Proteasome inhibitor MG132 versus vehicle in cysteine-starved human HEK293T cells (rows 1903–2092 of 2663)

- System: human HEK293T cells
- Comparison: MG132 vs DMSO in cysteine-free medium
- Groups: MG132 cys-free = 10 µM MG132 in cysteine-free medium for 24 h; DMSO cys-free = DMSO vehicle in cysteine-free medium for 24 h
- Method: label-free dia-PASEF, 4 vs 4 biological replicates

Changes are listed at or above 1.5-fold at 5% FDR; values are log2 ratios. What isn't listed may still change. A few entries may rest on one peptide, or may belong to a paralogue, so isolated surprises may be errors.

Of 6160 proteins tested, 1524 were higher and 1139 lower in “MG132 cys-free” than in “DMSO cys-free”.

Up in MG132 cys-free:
- POR, NADPH--cytochrome P450 reductase [P16435] | +0.9, 4/4 agree
- EDRF1, Erythroid differentiation-related factor 1 [Q3B7T1] | +0.9, 4/4 agree
- TUBAL3, Tubulin alpha chain-like 3 [A6NHL2] | +0.9, 4/4 agree
- KIF1A, Kinesin-like protein KIF1A [Q12756] | +0.9, 4/4 agree
- GSTM3, Glutathione S-transferase Mu 3 [P21266] | +0.9, 4/4 agree
- PSMB4, Proteasome subunit beta type-4 [P28070] | +0.9, 4/4 agree
- UBE2E2, Ubiquitin-conjugating enzyme E2 E2 [Q96LR5] | +0.9, 4/4 agree
- RARS1, Arginine--tRNA ligase, cytoplasmic [P54136] | +0.9, 4/4 agree
- AP3M1, AP-3 complex subunit mu-1 [Q9Y2T2] | +0.9, 4/4 agree
- BLVRA, Biliverdin reductase A [P53004] | +0.9, 4/4 agree
- PDCD2, Programmed cell death protein 2 [Q16342] | +0.9, 4/4 agree
- ZW10, Centromere/kinetochore protein zw10 homolog [O43264] | +0.9, 4/4 agree
- GNE, Bifunctional UDP-N-acetylglucosamine 2-epimerase/N-acetylmannosamine kinase [Q9Y223] | +0.9, 4/4 agree
- NUP54, Nucleoporin p54 [Q7Z3B4] | +0.9, 4/4 agree
- SEC61B, Protein transport protein Sec61 subunit beta [P60468] | +0.9, 4/4 agree
- POLR1A, DNA-directed RNA polymerase I subunit RPA1 [O95602] | +0.9, 4/4 agree
- DNPEP, Aspartyl aminopeptidase [Q9ULA0] | +0.9, 4/4 agree
- PPAT, Amidophosphoribosyltransferase [Q06203] | +0.9, 4/4 agree
- BRD2, Bromodomain-containing protein 2 [P25440] | +0.9, 4/4 agree
- PSMA7, Proteasome subunit alpha type-7 [O14818] | +0.9, 4/4 agree
- AP2A1, AP-2 complex subunit alpha-1 [O95782] | +0.9, 4/4 agree
- NUDT4, Diphosphoinositol polyphosphate phosphohydrolase 2 [Q9NZJ9] | +0.9, 4/4 agree
- GGA2, ADP-ribosylation factor-binding protein GGA2 [Q9UJY4] | +0.9, 4/4 agree
- KCTD12, BTB/POZ domain-containing protein KCTD12 [Q96CX2] | +0.9, 4/4 agree
- CSNK2A1, Casein kinase II subunit alpha [P68400] | +0.9, 4/4 agree
- FUNDC2, FUN14 domain-containing protein 2 [Q9BWH2] | +0.9, 4/4 agree
- KMT5A, N-lysine methyltransferase KMT5A [Q9NQR1] | +0.9, 4/4 agree
- FBXO38, F-box only protein 38 [Q6PIJ6] | +0.9, 4/4 agree
- C3orf38, Uncharacterized protein C3orf38 [Q5JPI3] | +0.9, 4/4 agree
- DRG2, Developmentally-regulated GTP-binding protein 2 [P55039] | +0.9, 4/4 agree
- GNG12, Guanine nucleotide-binding protein G(I)/G(S)/G(O) subunit gamma-12 [Q9UBI6] | +0.9, 4/4 agree
- RPS27L, Ribosomal protein eS27-like [Q71UM5] | +0.9, 4/4 agree
- RNF6, E3 ubiquitin-protein ligase RNF6 [Q9Y252] | +0.9, 4/4 agree
- TMEM109, Voltage-gated monoatomic cation channel TMEM109 [Q9BVC6] | +0.9, 4/4 agree
- PPME1, Protein phosphatase methylesterase 1 [Q9Y570] | +0.9, 4/4 agree
- FNTA, Protein farnesyltransferase/geranylgeranyltransferase type-1 subunit alpha [P49354] | +0.9, 4/4 agree
- ACTG1, Actin, cytoplasmic 2 [P63261] | +0.9, 4/4 agree
- HARS1, Histidine--tRNA ligase, cytoplasmic [P12081] | +0.9, 4/4 agree
- H3-7, Histone H3-7 [Q5TEC6] | +0.9, 4/4 agree
- AURKA, Aurora kinase A [O14965] | +0.9, 4/4 agree
- KAT5, Histone acetyltransferase KAT5 [Q92993] | +0.9, 4/4 agree
- RTL10, Protein Bop [Q7L3V2] | +0.9, 4/4 agree
- PSME2, Proteasome activator complex subunit 2 [Q9UL46] | +0.9, 4/4 agree
- MMGT1, ER membrane protein complex subunit 5 [Q8N4V1] | +0.9, 4/4 agree
- TPX2, Targeting protein for Xklp2 [Q9ULW0] | +0.9, 4/4 agree
- ATP1A1, Sodium/potassium-transporting ATPase subunit alpha-1 [P05023] | +0.9, 4/4 agree
- DDX39B, Spliceosome RNA helicase DDX39B [Q13838] | +0.9, 4/4 agree
- HM13, Signal peptide peptidase [Q8TCT9] | +0.9, 4/4 agree
- TBX3, T-box transcription factor TBX3 [O15119] | +0.9, 4/4 agree
- UCHL5, Ubiquitin carboxyl-terminal hydrolase isozyme L5 [Q9Y5K5] | +0.9, 4/4 agree
- MDFIC, MyoD family inhibitor domain-containing protein [Q9P1T7] | +0.9, 4/4 agree
- CCNB2, G2/mitotic-specific cyclin-B2 [O95067] | +0.9, 4/4 agree
- TMEM30A, Cell cycle control protein 50A [Q9NV96] | +0.9, 4/4 agree
- GALT, Galactose-1-phosphate uridylyltransferase [P07902] | +0.9, 4/4 agree
- CAPNS1, Calpain small subunit 1 [P04632] | +0.9, 4/4 agree
- CAND1, Cullin-associated NEDD8-dissociated protein 1 [Q86VP6] | +0.9, 4/4 agree
- ZNF263, Zinc finger protein 263 [O14978] | +0.9, 4/4 agree
- ERP44, Endoplasmic reticulum resident protein 44 [Q9BS26] | +0.9, 4/4 agree
- MDM1, Nuclear protein MDM1 [Q8TC05] | +0.9, 3/3 agree
- STAT3, Signal transducer and activator of transcription 3 [P40763] | +0.9, 4/4 agree
- STEAP3, Metalloreductase STEAP3 [Q658P3] | +0.9, 4/4 agree
- SBDS, Ribosome maturation protein SBDS [Q9Y3A5] | +0.9, 4/4 agree
- COPS8, COP9 signalosome complex subunit 8 [Q99627] | +0.9, 4/4 agree
- YWHAG, 14-3-3 protein gamma [P61981] | +0.9, 4/4 agree
- RANBP6, Ran-binding protein 6 [O60518] | +0.9, 2/2 agree
- ESD, S-formylglutathione hydrolase [P10768] | +0.9, 4/4 agree
- PEPD, Xaa-Pro dipeptidase [P12955] | +0.9, 4/4 agree
- WDR77, Methylosome protein WDR77 [Q9BQA1] | +0.9, 4/4 agree
- RFC5, Replication factor C subunit 5 [P40937] | +0.9, 4/4 agree
- SLC7A1, High affinity cationic amino acid transporter 1 [P30825] | +0.9, 4/4 agree
- SYF2, Pre-mRNA-splicing factor SYF2 [O95926] | +0.9, 4/4 agree
- FEZ1, Fasciculation and elongation protein zeta-1 [Q99689] | +0.9, 4/4 agree
- NIPSNAP3A, Protein NipSnap homolog 3A [Q9UFN0] | +0.9, 4/4 agree
- SEPTIN2, Septin-2 [Q15019] | +0.9, 4/4 agree
- RPF2, Ribosome production factor 2 homolog [Q9H7B2] | +0.9, 4/4 agree
- DPM3, Dolichol-phosphate mannosyltransferase subunit 3 [Q9P2X0] | +0.9, 4/4 agree
- USP14, Ubiquitin carboxyl-terminal hydrolase 14 [P54578] | +0.9, 4/4 agree
- SCAND1, SCAN domain-containing protein 1 [P57086] | +0.9, 4/4 agree
- ACTR6, Actin-related protein 6 [Q9GZN1] | +0.9, 4/4 agree
- SLC7A5, Large neutral amino acids transporter small subunit 1 [Q01650] | +0.9, 4/4 agree
- TTC33, Tetratricopeptide repeat protein 33 [Q6PID6] | +0.9, 4/4 agree
- BDH2, Dehydrogenase/reductase SDR family member 6 [Q9BUT1] | +0.9, 4/4 agree
- CCZ1B/CCZ1, Vacuolar fusion protein CCZ1 homolog B [P86790] | +0.9, 4/4 agree
- TUBGCP2, Gamma-tubulin complex component 2 [Q9BSJ2] | +0.9, 4/4 agree
- DDX24, ATP-dependent RNA helicase DDX24 [Q9GZR7] | +0.9, 4/4 agree
- AKT3, RAC-gamma serine/threonine-protein kinase [Q9Y243] | +0.9, 4/4 agree
- PTS, 6-pyruvoyl tetrahydrobiopterin synthase [Q03393] | +0.9, 4/4 agree
- INCENP, Inner centromere protein [Q9NQS7] | +0.9, 4/4 agree
- TWF1, Twinfilin-1 [Q12792] | +0.9, 4/4 agree
- ZNF189, Zinc finger protein 189 [O75820] | +0.9, 4/4 agree
- ASS1, Argininosuccinate synthase [P00966] | +0.9, 4/4 agree
- SHQ1, Protein SHQ1 homolog [Q6PI26] | +0.9, 4/4 agree
- CEBPA, CCAAT/enhancer-binding protein alpha [P49715] | +0.9, 4/4 agree
- NCKAP1, Nck-associated protein 1 [Q9Y2A7] | +0.9, 4/4 agree
- RPN1, Dolichyl-diphosphooligosaccharide--protein glycosyltransferase subunit 1 [P04843] | +0.9, 4/4 agree

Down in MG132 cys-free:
- DDX23, Probable ATP-dependent RNA helicase DDX23 [Q9BUQ8] | -0.7, 4/4 agree
- BCL7C, B-cell CLL/lymphoma 7 protein family member C [Q8WUZ0] | -0.7, 4/4 agree
- PRPF31, U4/U6 small nuclear ribonucleoprotein Prp31 [Q8WWY3] | -0.7, 4/4 agree
- ITSN1, Intersectin-1 [Q15811] | -0.7, 4/4 agree
- BOD1L1, Biorientation of chromosomes in cell division protein 1-like 1 [Q8NFC6] | -0.7, 4/4 agree
- WNK2, Serine/threonine-protein kinase WNK2 [Q9Y3S1] | -0.7, 4/4 agree
- TJP1, Tight junction protein 1 [Q07157] | -0.7, 4/4 agree
- PTGES3, Prostaglandin E synthase 3 [Q15185] | -0.7, 4/4 agree
- STX7, Syntaxin-7 [O15400] | -0.7, 4/4 agree
- CENATAC, Centrosomal AT-AC splicing factor [Q86UT8] | -0.7, 4/4 agree
- MIER1, Mesoderm induction early response protein 1 [Q8N108] | -0.7, 4/4 agree
- NUP214, Nuclear pore complex protein Nup214 [P35658] | -0.7, 4/4 agree
- FAM193A, Protein FAM193A [P78312] | -0.7, 4/4 agree
- CDH1, Cadherin-1 [P12830] | -0.7, 4/4 agree
- WAC, WW domain-containing adapter protein with coiled-coil [Q9BTA9] | -0.7, 4/4 agree
- HTATSF1, 17S U2 SnRNP complex component HTATSF1 [O43719] | -0.7, 4/4 agree
- CNNM3, Metal transporter CNNM3 [Q8NE01] | -0.7, 4/4 agree
- S100A11, Protein S100-A11 [P31949] | -0.7, 4/4 agree
- PPIL3, Peptidyl-prolyl cis-trans isomerase-like 3 [Q9H2H8] | -0.7, 4/4 agree
- LRRFIP2, Leucine-rich repeat flightless-interacting protein 2 [Q9Y608] | -0.7, 4/4 agree
- ACY1, Aminoacylase-1 [Q03154] | -0.7, 4/4 agree
- GPRIN1, G protein-regulated inducer of neurite outgrowth 1 [Q7Z2K8] | -0.7, 4/4 agree
- ZNF638, Zinc finger protein 638 [Q14966] | -0.7, 4/4 agree
- UBR7, Putative E3 ubiquitin-protein ligase UBR7 [Q8N806] | -0.7, 4/4 agree
- ARHGAP32, Rho GTPase-activating protein 32 [A7KAX9] | -0.7, 4/4 agree
- TCOF1, Treacle protein [Q13428] | -0.7, 4/4 agree
- EEF1D, Elongation factor 1-delta [P29692] | -0.7, 4/4 agree
- TPM4, Tropomyosin alpha-4 chain [P67936] | -0.7, 4/4 agree
- SNAP23, Synaptosomal-associated protein 23 [O00161] | -0.7, 4/4 agree
- EML4, Echinoderm microtubule-associated protein-like 4 [Q9HC35] | -0.7, 4/4 agree
- CALU, Calumenin [O43852] | -0.7, 4/4 agree
- CCDC43, Coiled-coil domain-containing protein 43 [Q96MW1] | -0.7, 4/4 agree
- FIP1L1, Pre-mRNA 3'-end-processing factor FIP1 [Q6UN15] | -0.7, 4/4 agree
- MTCL3, Microtubule cross-linking factor 3 [Q5TF21] | -0.7, 4/4 agree
- OXR1, Oxidation resistance protein 1 [Q8N573] | -0.7, 4/4 agree
- PUM2, Pumilio homolog 2 [Q8TB72] | -0.7, 4/4 agree
- H1-10, Histone H1.10 [Q92522] | -0.7, 4/4 agree
- LIN28B, Protein lin-28 homolog B [Q6ZN17] | -0.7, 4/4 agree
- PFDN1, Prefoldin subunit 1 [O60925] | -0.7, 4/4 agree
- RBMS1, RNA-binding motif, single-stranded-interacting protein 1 [P29558] | -0.7, 4/4 agree
- HELZ, Probable helicase with zinc finger domain [P42694] | -0.7, 4/4 agree
- SCRIB, Protein scribble homolog [Q14160] | -0.7, 4/4 agree
- PRCC, Proline-rich protein PRCC [Q92733] | -0.7, 4/4 agree
- KMT2B, Histone-lysine N-methyltransferase 2B [Q9UMN6] | -0.7, 4/4 agree
- RASAL2, Ras GTPase-activating protein nGAP [Q9UJF2] | -0.7, 4/4 agree
- RBM10, RNA-binding protein 10 [P98175] | -0.7, 4/4 agree
- RANBP3, Ran-binding protein 3 [Q9H6Z4] | -0.7, 4/4 agree
- PPP1R12C, Protein phosphatase 1 regulatory subunit 12C [Q9BZL4] | -0.7, 4/4 agree
- EIF5A2, Eukaryotic translation initiation factor 5A-2 [Q9GZV4] | -0.7, 4/4 agree
- TCERG1, Transcription elongation regulator 1 [O14776] | -0.7, 4/4 agree
- PTER, N-acetyltaurine hydrolase [Q96BW5] | -0.7, 4/4 agree
- CBLB, E3 ubiquitin-protein ligase CBL-B [Q13191] | -0.7, 4/4 agree
- ERICH1, Glutamate-rich protein 1 [Q86X53] | -0.7, 4/4 agree
- HYCC1, Hyccin [Q9BYI3] | -0.6, 4/4 agree
- C2orf68, UPF0561 protein C2orf68 [Q2NKX9] | -0.6, 4/4 agree
- XRN1, 5'-3' exoribonuclease 1 [Q8IZH2] | -0.6, 4/4 agree
- ARPP19, cAMP-regulated phosphoprotein 19 [P56211] | -0.6, 4/4 agree
- ARID3A, AT-rich interactive domain-containing protein 3A [Q99856] | -0.6, 4/4 agree
- PFDN6, Prefoldin subunit 6 [O15212] | -0.6, 4/4 agree
- PODXL, Podocalyxin [O00592] | -0.6, 4/4 agree
- CCDC85C, Coiled-coil domain-containing protein 85C [A6NKD9] | -0.6, 4/4 agree
- RBM27, RNA-binding protein 27 [Q9P2N5] | -0.6, 4/4 agree
- EIF1B, Eukaryotic translation initiation factor 1b [O60739] | -0.6, 4/4 agree
- PPP1R2, Protein phosphatase inhibitor 2 [P41236] | -0.6, 4/4 agree
- PEBP1, Phosphatidylethanolamine-binding protein 1 [P30086] | -0.6, 4/4 agree
- PLIN3, Perilipin-3 [O60664] | -0.6, 4/4 agree
- TXNDC12, Thioredoxin domain-containing protein 12 [O95881] | -0.6, 4/4 agree
- HBS1L, HBS1-like protein [Q9Y450] | -0.6, 4/4 agree
- FAM229B, Protein FAM229B [Q4G0N7] | -0.6, 4/4 agree
- NFYB, Nuclear transcription factor Y subunit beta [P25208] | -0.6, 4/4 agree
- SYNJ2, Synaptojanin-2 [O15056] | -0.6, 4/4 agree
- PUM1, Pumilio homolog 1 [Q14671] | -0.6, 4/4 agree
- USP10, Ubiquitin carboxyl-terminal hydrolase 10 [Q14694] | -0.6, 4/4 agree
- ANKRD27, Ankyrin repeat domain-containing protein 27 [Q96NW4] | -0.6, 3/3 agree
- IREB2, Iron-responsive element-binding protein 2 [P48200] | -0.6, 4/4 agree
- SENP6, Sentrin-specific protease 6 [Q9GZR1] | -0.6, 4/4 agree
- TAF4, Transcription initiation factor TFIID subunit 4 [O00268] | -0.6, 4/4 agree
- PSME3IP1, PSME3-interacting protein [Q9GZU8] | -0.6, 4/4 agree
- CCP110, Centriolar coiled-coil protein of 110 kDa [O43303] | -0.6, 4/4 agree
- R3HDM1, R3H domain-containing protein 1 [Q15032] | -0.6, 4/4 agree
- FLYWCH1, FLYWCH-type zinc finger-containing protein 1 [Q4VC44] | -0.6, 4/4 agree
- ELOA, Elongin-A [Q14241] | -0.6, 4/4 agree
- LSM14A, Protein LSM14 homolog A [Q8ND56] | -0.6, 4/4 agree
- CCNT2, Cyclin-T2 [O60583] | -0.6, 4/4 agree
- EIF4H, Eukaryotic translation initiation factor 4H [Q15056] | -0.6, 4/4 agree
- MAP2K7, Dual specificity mitogen-activated protein kinase kinase 7 [O14733] | -0.6, 4/4 agree
- BOD1, Biorientation of chromosomes in cell division protein 1 [Q96IK1] | -0.6, 4/4 agree
- ZHX2, Zinc fingers and homeoboxes protein 2 [Q9Y6X8] | -0.6, 4/4 agree
- N4BP2, NEDD4-binding protein 2 [Q86UW6] | -0.6, 3/3 agree
- SMARCA2, SWI/SNF-related matrix-associated actin-dependent regulator of chromatin subfamily A member 2 [P51531] | -0.6, 4/4 agree
- UQCC2, Ubiquinol-cytochrome c reductase complex assembly factor 2 [Q9BRT2] | -0.6, 4/4 agree
- UMAD1, UBAP1-MVB12-associated (UMA)-domain containing protein 1 [C9J7I0] | -0.6, 4/4 agree
- SCOC, Short coiled-coil protein [Q9UIL1] | -0.6, 4/4 agree
- XPC, DNA repair protein complementing XP-C cells [Q01831] | -0.6, 4/4 agree
- QSER1, Glutamine and serine-rich protein 1 [Q2KHR3] | -0.6, 4/4 agree